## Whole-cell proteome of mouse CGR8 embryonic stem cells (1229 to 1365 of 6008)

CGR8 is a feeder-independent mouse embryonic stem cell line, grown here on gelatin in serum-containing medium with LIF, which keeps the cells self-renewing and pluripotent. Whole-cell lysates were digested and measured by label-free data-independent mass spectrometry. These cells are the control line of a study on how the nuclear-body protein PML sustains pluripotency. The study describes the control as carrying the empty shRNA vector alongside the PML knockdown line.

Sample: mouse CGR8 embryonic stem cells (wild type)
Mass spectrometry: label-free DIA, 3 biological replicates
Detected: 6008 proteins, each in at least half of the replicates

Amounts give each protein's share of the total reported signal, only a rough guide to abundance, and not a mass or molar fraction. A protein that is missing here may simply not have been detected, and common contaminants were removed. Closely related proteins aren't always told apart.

| gene | description | share (ppm) | seen in |
| --- | --- | --- | --- |
| Hibadh | 3-hydroxyisobutyrate dehydrogenase, mitochondrial | 120 | 3/3 |
| Uba6 | Ubiquitin-like modifier-activating enzyme 6 | 120 | 3/3 |
| Gabarapl2 | Gamma-aminobutyric acid receptor-associated protein-like 2 | 120 | 3/3 |
| Atxn2 | Ataxin-2 | 120 | 3/3 |
| Gnb1 | Guanine nucleotide-binding protein G(I)/G(S)/G(T) subunit beta-1 | 120 | 3/3 |
| Polr2e | DNA-directed RNA polymerases I, II, and III subunit RPABC1 | 120 | 3/3 |
| Nedd8 | Ubiquitin-like protein NEDD8 | 120 | 3/3 |
| Capza1 | F-actin-capping protein subunit alpha-1 | 120 | 3/3 |
| Mvp | Major vault protein | 120 | 3/3 |
| Arpc5 | Actin-related protein 2/3 complex subunit 5 | 120 | 3/3 |
| Ap2b1 | AP-2 complex subunit beta | 120 | 3/3 |
| Aldh7a1 | Alpha-aminoadipic semialdehyde dehydrogenase | 120 | 3/3 |
| Bub3 | Mitotic checkpoint protein BUB3 | 120 | 3/3 |
| Ring1/Rnf2 | E3 ubiquitin-protein ligase RING1 | 120 | 3/3 |
| Surf6 | Surfeit locus protein 6 | 120 | 3/3 |
| Smarcad1 | SWI/SNF-related matrix-associated actin-dependent regulator of chromatin subfamily A containing DEAD/H box 1 | 120 | 3/3 |
| Ubxn2b | UBX domain-containing protein 2B | 120 | 3/3 |
| Ddx10 | Probable ATP-dependent RNA helicase DDX10 | 120 | 3/3 |
| Srsf9 | Serine/arginine-rich splicing factor 9 | 120 | 3/3 |
| Gdi1 | Rab GDP dissociation inhibitor alpha | 120 | 3/3 |
| Eef1e1 | Eukaryotic translation elongation factor 1 epsilon-1 | 120 | 3/3 |
| Crnkl1 | Crooked neck-like protein 1 | 120 | 3/3 |
| Naa30 | N-alpha-acetyltransferase 30 | 120 | 3/3 |
| Ubr4 | E3 ubiquitin-protein ligase UBR4 | 120 | 3/3 |
| Dynll1 | Dynein light chain 1, cytoplasmic | 120 | 3/3 |
| Esf1 | ESF1 homolog | 120 | 3/3 |
| Ybx3 | Y-box-binding protein 3 | 120 | 3/3 |
| Idi1 | Isopentenyl-diphosphate Delta-isomerase 1 | 120 | 3/3 |
| Crabp1 | Cellular retinoic acid-binding protein 1 | 120 | 3/3 |
| Manf | Mesencephalic astrocyte-derived neurotrophic factor | 120 | 3/3 |
| Gsr | Glutathione reductase, mitochondrial | 120 | 3/3 |
| Serpinb6 | Serpin B6 | 120 | 3/3 |
| Pepd | Xaa-Pro dipeptidase | 120 | 3/3 |
| Uqcrc2 | Cytochrome b-c1 complex subunit 2, mitochondrial | 120 | 3/3 |
| Ipo9 | Importin-9 | 120 | 3/3 |
| Prep | Prolyl endopeptidase | 120 | 3/3 |
| Uchl5 | Ubiquitin carboxyl-terminal hydrolase isozyme L5 | 120 | 3/3 |
| Ndufb5 | NADH dehydrogenase [ubiquinone] 1 beta subcomplex subunit 5, mitochondrial | 120 | 3/3 |
| Mrps28 | Small ribosomal subunit protein bS1m | 120 | 3/3 |
| Scrib | Protein scribble homolog | 120 | 3/3 |
| Acbd3 | Golgi resident protein GCP60 | 120 | 3/3 |
| Dppa4 | Developmental pluripotency-associated protein 4 | 120 | 3/3 |
| Cyrib | CYFIP-related Rac1 interactor B | 120 | 3/3 |
| Ccdc124 | Coiled-coil domain-containing protein 124 | 120 | 3/3 |
| Ints9 | Integrator complex subunit 9 | 120 | 3/3 |
| Mthfd2 | Bifunctional methylenetetrahydrofolate dehydrogenase/cyclohydrolase, mitochondrial | 120 | 3/3 |
| Rad23b | UV excision repair protein RAD23 homolog B | 120 | 3/3 |
| Atad3a | ATPase family AAA domain-containing protein 3A | 120 | 3/3 |
| Copz2 | Coatomer subunit zeta-2 | 120 | 3/3 |
| Gga3 | ADP-ribosylation factor-binding protein GGA3 | 120 | 3/3 |
| Magoh | Protein mago nashi homolog | 120 | 3/3 |
| Gnai2 | Guanine nucleotide-binding protein G(i) subunit alpha-2 | 120 | 3/3 |
| Nxf1 | Nuclear RNA export factor 1 | 120 | 3/3 |
| Dkc1 | H/ACA ribonucleoprotein complex subunit DKC1 | 120 | 3/3 |
| Diaph1 | Protein diaphanous homolog 1 | 120 | 3/3 |
| Stx12 | Syntaxin-12 | 120 | 3/3 |
| Dcaf13 | DDB1- and CUL4-associated factor 13 | 120 | 3/3 |
| Wbp11 | WW domain-binding protein 11 | 120 | 3/3 |
| Larp7 | La-related protein 7 | 120 | 3/3 |
| Dpp3 | Dipeptidyl peptidase 3 | 120 | 3/3 |
| Chordc1 | Cysteine and histidine-rich domain-containing protein 1 | 120 | 3/3 |
| Med25 | Mediator of RNA polymerase II transcription subunit 25 | 120 | 3/3 |
| Map1s | Microtubule-associated protein 1S | 120 | 3/3 |
| Mtco2 | Cytochrome c oxidase subunit 2 | 120 | 3/3 |
| Mtf2 | Metal-response element-binding transcription factor 2 | 120 | 3/3 |
| Capza2 | F-actin-capping protein subunit alpha-2 | 120 | 3/3 |
| Clic1 | Chloride intracellular channel protein 1 | 120 | 3/3 |
| Ung | Uracil-DNA glycosylase | 120 | 3/3 |
| Wdtc1 | WD and tetratricopeptide repeats protein 1 | 120 | 3/3 |
| Slc2a1 | Solute carrier family 2, facilitated glucose transporter member 1 | 120 | 3/3 |
| Exosc4 | Exosome complex component RRP41 | 120 | 3/3 |
| Smarcb1 | SWI/SNF-related matrix-associated actin-dependent regulator of chromatin subfamily B member 1 | 120 | 3/3 |
| Snx3 | Sorting nexin-3 | 120 | 3/3 |
| Eif3f | Eukaryotic translation initiation factor 3 subunit F | 110 | 3/3 |
| Prune1 | Exopolyphosphatase PRUNE1 | 110 | 3/3 |
| Glipr2 | Golgi-associated plant pathogenesis-related protein 1 | 110 | 3/3 |
| Rap1b | Ras-related protein Rap-1b | 110 | 3/3 |
| Mbd3 | Methyl-CpG-binding domain protein 3 | 110 | 3/3 |
| Mfap1a/Mfap1b | Microfibrillar-associated protein 1A | 110 | 3/3 |
| Crlf3 | Cytokine receptor-like factor 3 | 110 | 3/3 |
| Gemin4 | Gem (Nuclear organelle) associated protein 4 | 110 | 3/3 |
| Ppp1cb | Serine/threonine-protein phosphatase PP1-beta catalytic subunit | 110 | 3/3 |
| Ppp2ca | Serine/threonine-protein phosphatase 2A catalytic subunit alpha isoform | 110 | 3/3 |
| Ifitm3 | Interferon-induced transmembrane protein 3 | 110 | 3/3 |
| Suclg1 | Succinate--CoA ligase [ADP/GDP-forming] subunit alpha, mitochondrial | 110 | 3/3 |
| Nob1 | RNA-binding protein NOB1 | 110 | 3/3 |
| Gpx4 | Phospholipid hydroperoxide glutathione peroxidase GPX4 | 110 | 3/3 |
| Tpm3 | Tropomyosin alpha-3 chain | 110 | 3/3 |
| Kif2c | Kinesin-like protein KIF2C | 110 | 3/3 |
| Med1 | Mediator of RNA polymerase II transcription subunit 1 | 110 | 3/3 |
| Plrg1 | Pleiotropic regulator 1 | 110 | 3/3 |
| Psme4 | Proteasome activator complex subunit 4 | 110 | 3/3 |
| Zc3h15 | Zinc finger CCCH domain-containing protein 15 | 110 | 3/3 |
| Gja1 | Gap junction alpha-1 protein | 110 | 3/3 |
| Usp9x | Ubiquitin carboxyl-terminal hydrolase 9X | 110 | 3/3 |
| Mrto4 | mRNA turnover protein 4 homolog | 110 | 3/3 |
| Uso1 | General vesicular transport factor p115 | 110 | 3/3 |
| Ap2m1 | AP-2 complex subunit mu | 110 | 3/3 |
| Clpp | ATP-dependent Clp protease proteolytic subunit, mitochondrial | 110 | 3/3 |
| Eif2s3y | Eukaryotic translation initiation factor 2 subunit 3, Y-linked | 110 | 3/3 |
| Apoe | Apolipoprotein E | 110 | 3/3 |
| Atrx | Transcriptional regulator ATRX | 110 | 3/3 |
| Ak4 | Adenylate kinase 4, mitochondrial | 110 | 3/3 |
| Armc1 | Armadillo repeat-containing protein 1 | 110 | 3/3 |
| Pmpcb | Mitochondrial-processing peptidase subunit beta | 110 | 3/3 |
| Col4a2 | Collagen alpha-2(IV) chain | 110 | 3/3 |
| Arhgef1 | Rho guanine nucleotide exchange factor 1 | 110 | 3/3 |
| Stx3 | Syntaxin-3 | 110 | 3/3 |
| Hnrnpr | Heterogeneous nuclear ribonucleoprotein R | 110 | 3/3 |
| Pmpca | Mitochondrial-processing peptidase subunit alpha | 110 | 3/3 |
| Rnmt | mRNA cap guanine-N(7) methyltransferase | 110 | 3/3 |
| Son | Protein SON | 110 | 3/3 |
| Chchd3 | MICOS complex subunit Mic19 | 110 | 3/3 |
| Psma4 | Proteasome subunit alpha type-4 | 110 | 3/3 |
| Rab5a | Ras-related protein Rab-5A | 110 | 3/3 |
| Eif2b4 | Translation initiation factor eIF2B subunit delta | 110 | 3/3 |
| Lin28a | Protein lin-28 homolog A | 110 | 3/3 |
| Gigyf2 | GRB10-interacting GYF protein 2 | 110 | 3/3 |
| Ndufa12 | NADH dehydrogenase [ubiquinone] 1 alpha subcomplex subunit 12 | 110 | 3/3 |
| Snrnp40 | U5 small nuclear ribonucleoprotein 40 kDa protein | 110 | 3/3 |
| Adss1/Adss2 | Adenylosuccinate synthetase isozyme 1 | 110 | 3/3 |
| Brd4 | Bromodomain-containing protein 4 | 110 | 3/3 |
| Cenpf | Centromere protein F | 110 | 3/3 |
| Exosc10 | Exosome complex component 10 | 110 | 3/3 |
| Glul | Glutamine synthetase | 110 | 3/3 |
| Prkar2a | cAMP-dependent protein kinase type II-alpha regulatory subunit | 110 | 3/3 |
| Ythdf3 | YTH domain-containing family protein 3 | 110 | 3/3 |
| Nol9 | Polynucleotide 5'-hydroxyl-kinase NOL9 | 110 | 3/3 |
| Ccdc22 | Coiled-coil domain-containing protein 22 | 110 | 3/3 |
| Ap2a2 | AP-2 complex subunit alpha-2 | 110 | 3/3 |
| Lypla1 | Acyl-protein thioesterase 1 | 110 | 3/3 |
| Plp2 | Proteolipid protein 2 | 110 | 3/3 |
| Psap | Prosaposin | 110 | 2/3 |
| Ppp1r8 | Nuclear inhibitor of protein phosphatase 1 | 110 | 3/3 |
| Rbpj | Recombining binding protein suppressor of hairless | 110 | 3/3 |
| Ddx20 | Probable ATP-dependent RNA helicase DDX20 | 110 | 3/3 |
| Cd2ap | CD2-associated protein | 110 | 3/3 |